## N(4)-(beta-N-acetylglucosaminyl)-L-asparaginase (Aga), Mus musculus [Q64191]

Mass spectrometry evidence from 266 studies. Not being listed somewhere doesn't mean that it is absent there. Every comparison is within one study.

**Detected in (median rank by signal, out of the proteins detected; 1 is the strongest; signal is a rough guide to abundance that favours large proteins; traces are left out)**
podocytes: no. 250 of 7400 (1 study)
pancreatic islets: no. 410 of 5700 (6 studies, 180 to 1000)
urine: no. 180 of 1100 (2 studies, 73 to 290)
3T3-L1 adipocytes: no. 340 of 3000 (1 study)
mast cells: no. 510 of 6600 (1 study)
hepatoma cells: no. 610 of 8600 (1 study)
calvarial osteoblasts: no. 480 of 4800 (1 study)
GT1-7 cells: no. 460 of 3700 (1 study)
pericytes: no. 580 of 5000 (1 study)
C2C12 myotubes: no. 620 of 5300 (2 studies, 470 to 770)
alveolar macrophages: no. 610 of 4000 (1 study)
Hoxb8-derived macrophages: no. 840 of 5100 (2 studies, 600 to 1100)
bone marrow-derived macrophages: no. 960 of 5600 (8 studies, middle half 660 to 2400)
peritoneal mast cells: no. 900 of 4700 (1 study)
renal proximal tubule cells: no. 600 of 2000 (1 study)
splenic red pulp macrophages: no. 1200 of 6400 (1 study)
macrophages: no. 1200 of 5500 (2 studies, 1000 to 1400)
pancreatic beta cells: no. 910 of 2700 (2 studies, 560 to 1300)
C2C12 myoblasts: no. 720 of 1700 (1 study)
pancreas: no. 1600 of 7400 (2 studies, 1400 to 1800)
intestinal epithelial cells: no. 1600 of 7300 (1 study)
immortalized bone marrow-derived macrophages: no. 1300 of 4300 (4 studies, 940 to 3100)
adipose tissue: no. 1600 of 6500 (1 study)
embryonic fibroblasts: no. 1600 of 6400 (15 studies, middle half 1300 to 2500)
lymph node fibroblastic reticular cells: no. 1100 of 2800 (1 study)
cultured microglia: no. 1900 of 7000 (1 study)
cortical astrocytes: no. 1800 of 6500 (1 study)
primary myoblasts: no. 1600 of 5000 (2 studies, 580 to 2600)
microglia: no. 1800 of 5800 (4 studies, 1000 to 2200)
intestinal crypts: no. 1500 of 4100 (1 study)
EpH4 cells: no. 990 of 1800 (1 study)
gonadal white adipocytes: no. 2000 of 7600 (1 study)
intestine: no. 2100 of 7800 (2 studies, 1100 to 3100)
epididymal white adipose tissue: no. 1800 of 5500 (4 studies, 950 to 2200)
prostate: no. 1300 of 3100 (2 studies, 1300 to 1400)
dorsal root ganglion macrophages: no. 1000 of 1900 (1 study)
liver-recruited macrophages: no. 1600 of 4600 (1 study)
Hepa 1-6 cells: no. 1900 of 6100 (2 studies, 1300 to 2500)
IMG microglial cells: no. 2200 of 7700 (2 studies, 2100 to 2300)
tibialis anterior muscle: no. 1100 of 2000 (1 study)
hematopoietic progenitor cells: no. 2100 of 6600 (1 study)
liver sinusoidal endothelial cells: no. 2100 of 6500 (1 study)
hepatocytes: no. 1600 of 3900 (3 studies, 980 to 1700)
stomach: no. 2300 of 8000 (2 studies, 1800 to 2900)
jejunum: no. 2300 of 7600 (2 studies, 2000 to 2600)
spinal cord stem cell cultures: no. 2400 of 7700 (1 study)
pulmonary artery smooth muscle cells: no. 1300 of 2200 (1 study)
colon epithelial cells: no. 2100 of 5800 (4 studies, 1500 to 2700)
morula: no. 1600 of 3300 (1 study)
bone marrow inflammatory monocytes: no. 2300 of 6700 (1 study)
colon epithelium (Mus musculus with Citrobacter rodentium): no. 2200 of 6300 (1 study)
RAW264.7 cells: no. 1900 of 4500 (2 studies, 640 to 3100)
intestinal organoids: no. 1900 of 4600 (1 study)
C2C12 cells: no. 2200 of 6100 (2 studies, 1600 to 2900)
pancreatic ductal adenocarcinoma xenograft (Homo sapiens with Mus musculus): no. 1600 of 2800 (1 study)
cancer-associated fibroblasts: no. 2300 of 5500 (1 study)
preosteoclasts: no. 2300 of 5600 (1 study)
heart: no. 2200 of 4900 (9 studies, middle half 1900 to 2400)
BV-2 cells: no. 2400 of 6000 (3 studies, 1400 to 4200)
kidney tubules: no. 2500 of 6100 (2 studies, 2200 to 2700)
skeletal muscle: no. 1900 of 3400 (6 studies, 1200 to 2200)
peritoneal macrophages: no. 2700 of 6800 (1 study)
MIN6 cells: no. 2400 of 5600 (2 studies, 1100 to 3800)
lung: no. 2900 of 7900 (7 studies, 1100 to 3400)
AML12 cells: no. 2100 of 4100 (3 studies, 1600 to 2600)
brown adipose tissue: no. 2400 of 5300 (4 studies, 2000 to 2900)
lung fibroblasts: no. 2700 of 7100 (1 study)
kidney: no. 2500 of 5900 (12 studies, middle half 2000 to 2900)
subcutaneous white adipose tissue: no. 2800 of 6900 (2 studies, 1900 to 3600)
NIH-3T3 cells: no. 2400 of 5300 (4 studies, 2100 to 3900)
cortex: no. 2700 of 6700 (1 study)
bone marrow-derived dendritic cells (Mus musculus with Murine coronavirus): no. 1700 of 2600 (1 study)
lung tumor: no. 2500 of 5500 (1 study)
muscle-tendon junction: no. 2000 of 3400 (1 study)
left ventricle: no. 2400 of 5100 (2 studies)
Neuro-2a cells: no. 2900 of 7200 (2 studies, 2100 to 3800)
skin fibroblasts: no. 2500 of 5400 (1 study)
cortical cultures: no. 2200 of 4200 (1 study)
bone marrow-derived dendritic cells: no. 1700 of 2600 (1 study)
testis: no. 2700 of 5900 (5 studies, 1600 to 3000)
spleen: no. 3100 of 7800 (6 studies, 2200 to 4100)
liver: no. 2600 of 5700 (38 studies, middle half 2100 to 3200)
cortical cultures (Mus musculus with Human alphaherpesvirus 1): no. 2300 of 4100 (1 study)
sperm: no. 2200 of 3800 (2 studies, 1700 to 2800)
saliva: no. 1900 of 2700 (1 study)
γδT17 cells: no. 2800 of 6100 (1 study)
colon: no. 2600 of 4800 (3 studies, 2500 to 4900)
CD8+ T cells: no. 3000 of 6600 (7 studies, 2400 to 4700)
forearm bone: no. 3000 of 6400 (1 study)
embryonic stem cells: no. 3100 of 6800 (5 studies, 2800 to 4000)
paw skin: no. 3200 of 6900 (2 studies, 2300 to 4100)
nucleus pulposus: no. 2500 of 4300 (1 study)
osteoclasts: no. 2300 of 3500 (1 study)
back skin: no. 2300 of 3600 (1 study)
tendon: no. 2300 of 3600 (1 study)
J774A.1 cells: no. 3000 of 5900 (1 study)
liver endothelial cells: no. 2500 of 4100 (1 study)
thoracic aorta: no. 3500 of 7900 (1 study)
astrocytes: no. 3300 of 6800 (2 studies, 2000 to 4500)
cecum: no. 2600 of 4200 (1 study)
BMA3.1A7 cells: no. 3000 of 5500 (1 study)
MH22a cells: no. 3200 of 6300 (1 study)
lineage-negative bone marrow cells: no. 2600 of 4000 (1 study)
right ventricle: no. 2800 of 4800 (2 studies, 2400 to 3200)
Ba/F3 cells: no. 2900 of 5300 (2 studies, 2700 to 3200)
MutuDC cells: no. 3300 of 6400 (1 study)
NSC-34 cells: no. 3300 of 6300 (1 study)
femur: no. 3300 of 6200 (1 study)
cytotoxic T cells: no. 3400 of 6800 (3 studies, 2700 to 3800)
quadriceps muscle: no. 2700 of 4000 (1 study)
glomerulus: no. 3400 of 6300 (3 studies, 3300 to 4000)
ovary: no. 3300 of 5900 (1 study)
peritoneal exudate cells: no. 3000 of 4700 (1 study)
AML cells: no. 3200 of 5600 (1 study)
hippocampus: no. 3700 of 7200 (2 studies, 2900 to 4500)
Hoxb8-derived neutrophils: no. 2700 of 3900 (1 study)
pelvis: no. 3400 of 6100 (1 study)
thymus: no. 4000 of 7900 (2 studies, 3500 to 4500)
muscle stem cells: no. 3700 of 6900 (1 study)
T cells: no. 3500 of 6100 (1 study)
CD4+ T cells: no. 3900 of 7500 (2 studies, 3800 to 4100)
pluripotent stem cells: no. 3800 of 7000 (1 study)
N9 microglia: no. 3700 of 6300 (1 study)
bEnd.3 cells: no. 3500 of 5600 (1 study)
sciatic nerve: no. 4000 of 7000 (3 studies, 2000 to 4300)
kidney glomerulus: no. 4500 of 8800 (1 study)
retina: no. 3900 of 6800 (2 studies, 3400 to 4400)
cortical neurons: no. 4500 of 8600 (1 study)
tenocytes: no. 3800 of 6200 (1 study)
glomeruli: no. 4800 of 9700 (1 study)
dorsal root ganglion: no. 4700 of 8800 (2 studies, 4600 to 4800)
diaphragm: no. 4000 of 6100 (1 study)
distal colon: no. 3900 of 6000 (1 study)
LM3 cells: no. 4000 of 5800 (1 study)
Th2 cells: no. 4500 of 7100 (1 study)
brain: no. 5500 of 8600 (4 studies, 1800 to 6400)
cerebral cortex: no. 5900 of 8600 (1 study)

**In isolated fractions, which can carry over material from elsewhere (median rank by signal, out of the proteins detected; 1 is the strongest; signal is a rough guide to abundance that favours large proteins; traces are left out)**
9091 pancreatic cancer cells, culture medium: no. 150 of 2700 (1 study)
mesothelial cells, membranes: no. 320 of 6000 (1 study)
8661 pancreatic cancer cells, culture medium: no. 240 of 2600 (1 study)
fibroblasts, culture medium: no. 240 of 1900 (2 studies, 180 to 290)
brain endothelial cells, culture medium: no. 400 of 2000 (1 study)
cancer-associated fibroblasts, culture medium: no. 630 of 3400 (1 study)
reprogrammed hepatocytes, culture medium: no. 470 of 1700 (1 study)
astrocytes, culture medium: no. 820 of 3400 (1 study)
small intestinal epithelial cells, cytosol: no. 1000 of 4900 (1 study)
gonadal white adipocytes, culture medium: no. 1400 of 6900 (1 study)
mesothelial cells, cytosol: no. 1200 of 4200 (1 study)
C2C12 cells, cytoplasm: no. 1600 of 6900 (1 study)

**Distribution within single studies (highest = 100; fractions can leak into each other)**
lung 100, kidney 34, spleen 13, thymus 12
cultured microglia 100, BV-2 cells 64, microglia 13
kidney 100, liver 71, brain 43
fractions of 4T1 cells: motile vesicles 100, 2800 g pellet 14, blebbisomes 6, large extracellular vesicles 4, down to small extracellular vesicles 3

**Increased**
obese vs lean mice, ultracentrifugation-isolated AdEVs, in adipocyte-derived extracellular vesicles from epididymal white adipose tissue of male C57BL/6J mice, isolated by ultracentrifugation: 1.9× (n=4)
obese vs lean mice, SEC-isolated AdEVs, in adipocyte-derived extracellular vesicles from epididymal white adipose tissue of male C57BL/6J mice, isolated by size-exclusion chromatography: 2.2× (n=4)
high-fat diet vs normal chow diet, in aorta arch of adult male Ldlr-/- mice: 2.4× (n=5)
quizartinib (24 h) vs untreated, in mouse Ba/F3 cells expressing FLT3-ITD with the insertion in the juxtamembrane domain: 1.6× (n=4)
Zbed6 knockout vs wild type, in C2C12 mouse myoblast cells: 2×
CYLD-deficient vs wild-type, day 3 of reprogramming, in mouse embryonic fibroblasts and early iPSC colonies during reprogramming with Yamanaka factors: 3.2× (n=3)
CYLD-deficient vs wild-type, day 4 of reprogramming, in mouse embryonic fibroblasts and early iPSC colonies during reprogramming with Yamanaka factors: 1.8× (n=3)
Dmxl1 and Dmxl2 double knockout vs control sgRNA, in conditioned Opti-MEM medium (secretome) of doxycycline-induced Cas9 mouse embryonic fibroblasts: quantified only in Dmxl1/2 DKO (n=5)
Elp3 knockout vs control, both DMSO, in mouse EPP2 pancreatic cancer cells with doxycycline-induced Cas9: 1.7× (n=5)
50 nM rapamycin (40 h) vs DMSO in control cells, in mouse EPP2 pancreatic cancer cells with doxycycline-induced Cas9: 1.6× (n=5)
50 nM rapamycin (40 h) vs DMSO in Ctu1 knockout cells, in mouse EPP2 pancreatic cancer cells with doxycycline-induced Cas9: 2× (n=5)
high-fat diet-induced obesity vs chow-fed control, in inguinal white adipose tissue of adult male C57BL/6J mice: 2.7× (n=5)
hepatocyte-specific Atg7 knockout vs control, in cytoplasmic fraction of livers from 3-month-old C57BL/6 mice: 1.7×
IgE and IL-4 vs untreated, in cultured primary mouse mast cells: 1.7× (n=4)
IgE, IL-4 and IL-33 vs untreated, in cultured primary mouse mast cells: 1.9× (n=4)
Oat knockout vs heterozygous, in retina of Oat mutant mouse line: 1.6× (n=4)
zygotene vs leptotene spermatocytes, in sorted male germ cells from mouse testis: 2.4× (n=3)

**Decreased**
trametinib plus nintedanib (3 days) vs untreated, in secreted proteins in concentrated culture supernatant of mouse 9091 pancreatic cancer cells: 2.2× (n=3)
trametinib plus nintedanib (7 days) vs untreated, in secreted proteins in concentrated culture supernatant of mouse 9091 pancreatic cancer cells: 1.6× (n=3)
LPS (48 h) vs unchallenged, wild type mice, in bronchoalveolar lavage fluid of mice: 2.7×
LPS (48 h) vs unchallenged, mannose receptor knockout mice, in bronchoalveolar lavage fluid of mice: 3.3×
CD3/CD28 stimulation for 48 h vs not stimulated, Foxk1 knockout, in CD8+ T cells from wild-type mice: 2.2× (n=4)
wild-type C. rodentium-attached cells (6 dpi) vs uninfected, in EpCAM+ colonic epithelial cells sorted from distal colon of C57BL/6 mice: 1.5× (n=3)
young plasma sEV injection vs PBS injection, in kidney of 21-month-old male C57BL/6J mice: 1.4× (n=4)
4 weeks vs 1 week of age, in liver of C57BL/6J mice: 1.8× (n=10)
24 h 2D culture of primary hepatocytes vs whole liver, in primary hepatocytes isolated from liver of adult male C57BL/6NTac mice and 2D-cultured vs liver of adult male C57BL/6NTac mice: 2.3× (n=8)
14-week-old vs 4-week-old females, in sciatic nerve of C57BL/6J mice: 1.7× (n=3)
proximal tubule megalin deletion vs Cre-negative control, before cardiac arrest and CPR, in 24 h urine collections from adult LRP2(fl/fl);apoE-Cre mice: 3.1× (n=2)

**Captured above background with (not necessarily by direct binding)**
LysoTag lysosome IP vs mock IP, wild-type VPS35, in anti-HA pull-downs from immortalized mouse embryonic fibroblasts: 21× (n=6)
LysoTag lysosome IP vs mock IP, VPS35 D620N, in anti-HA pull-downs from immortalized mouse embryonic fibroblasts: 34× (n=6)
LysoTag lysosome IP vs mock IP, in anti-HA pull-downs from homozygous VPS35 D620N knock-in mouse embryonic fibroblasts: 12× (n=6)
TMEM192-3xHA Lyso-IP vs TMEM192-2xFlag control IP, in lysosomal immunoprecipitates from doxycycline-inducible Cas9 mouse embryonic fibroblasts expressing TMEM192 tags: 3.3× (n=4)
HRP-coated E. coli phagosome labeling vs unlabeled E. coli control, in phagosome lumen proximity-labeling pull-downs from immortalized mouse bone marrow-derived macrophages: quantified only in HRP E. coli (n=3)
LysoTag (L+) lysosome IP vs control (L-) IP, in lysosome immunoprecipitates from liver of adult mice: 180× (n=3)
TMEM192-3xHA anti-HA LysoIP vs untagged background, cells without human APOE, in anti-HA lysosome immunoprecipitates from mouse Neuro-2a neuroblastoma cells: 13× (n=3)
TMEM192-3xHA anti-HA LysoIP vs untagged background, cells expressing human APOE3, in anti-HA lysosome immunoprecipitates from mouse Neuro-2a neuroblastoma cells: 14× (n=3)
TMEM192-3xHA anti-HA LysoIP vs untagged background, cells expressing human APOE4, in anti-HA lysosome immunoprecipitates from mouse Neuro-2a neuroblastoma cells: 21× (n=3)

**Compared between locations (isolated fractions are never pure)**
MoVes vs small EVs, in extracellular vesicles from mouse 4T1 breast cancer cells: 44× higher (n=3)
MoVes vs large EVs, in extracellular vesicles from mouse 4T1 breast cancer cells: 20× higher (n=3)
kidney vs brain, in Mus musculus: 2.3× higher (n=2)
liver vs brain, in Mus musculus: 1.7× higher (n=2)
lung vs kidney, in Mus musculus: 2.5× higher (n=3)
sorted mast cells vs total peritoneal exudate cells, in Mus musculus: 12× higher (n=6)